## ISD11 Protein ISD11 in Saccharomyces cerevisiae

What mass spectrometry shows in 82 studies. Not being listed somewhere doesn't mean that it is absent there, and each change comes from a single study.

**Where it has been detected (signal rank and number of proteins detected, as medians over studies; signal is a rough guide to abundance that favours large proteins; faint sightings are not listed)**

cultured cells  rank 940 of 3200 (72 studies, middle half 710 to 1300)
meiotic cells  rank 1300 of 2600 (1 study)

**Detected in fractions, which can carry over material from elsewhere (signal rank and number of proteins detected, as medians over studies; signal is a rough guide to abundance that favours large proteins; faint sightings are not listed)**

cultured cells, nucleus  rank 250 of 3300 (1 study)
cultured cells, mitochondria  rank 240 of 2600 (7 studies, 180 to 480)
cultured cells, 3,000 g pellet  rank 460 of 3900 (1 study)
cultured cells, 1,000 g pellet  rank 470 of 3900 (1 study)
cultured cells, crude membranes  rank 820 of 3500 (1 study)

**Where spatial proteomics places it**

mitochondrion  yeast cells

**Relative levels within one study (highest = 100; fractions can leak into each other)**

fractions of cultured cells: crude membranes 100, whole 97, carbonate-washed membranes 31, ER membranes, Rtn1 immunoisolation 24
fractions of cultured cells: 1,000 g pellet 100, 3,000 g pellet 81, 6,000 g pellet 17

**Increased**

whole cells of Saccharomyces cerevisiae strain BY4741 | oleate vs glucose as carbon source | 1.9× (n=4)

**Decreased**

Saccharomyces cerevisiae chemostat cultures at dilution rate 0.2 per hour | nitrogen limitation (C/N 50) vs carbon limitation | 1.4× (n=2)

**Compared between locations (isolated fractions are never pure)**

Saccharomyces cerevisiae cells expressing Elo3 bait grown in SCD complete medium | Elo3-isolated ER membranes vs whole cell lysate | 2.7× lower (n=3)
Saccharomyces cerevisiae cells expressing Rtn1 bait grown in SCD complete medium | Rtn1-isolated ER membranes vs whole cell lysate | 3× lower (n=3)